# Alpha-mannosidase (MAN2A1) in Gallus gallus

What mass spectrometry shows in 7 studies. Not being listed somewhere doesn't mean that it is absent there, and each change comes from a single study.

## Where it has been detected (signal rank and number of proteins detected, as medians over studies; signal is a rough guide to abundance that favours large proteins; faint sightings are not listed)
- bursa of Fabricius (Gallus gallus with Reticuloendotheliosis virus)  no. 860 of 5600 (1 study)
- DT40 cells  no. 1600 of 5100 (2 studies, 1400 to 1900)
- midbrain  no. 1800 of 5800 (1 study)
- liver  no. 2000 of 5300 (1 study)
- chondrogenic micromass culture  no. 2500 of 5900 (1 study)

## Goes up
- day 6 vs day 1 of chondrogenic culture [chondrogenic micromass cultures from chicken embryonic limb bud chondroprogenitor cells]: 1.5-fold (n=3)

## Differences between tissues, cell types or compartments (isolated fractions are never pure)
- migrasomes (collagen) vs cell body [Gallus gallus embryo cells]: 3.2-fold higher (n=3)
- migrasomes (trypsin) vs cell body [Gallus gallus embryo cells]: 2.6-fold higher (n=2)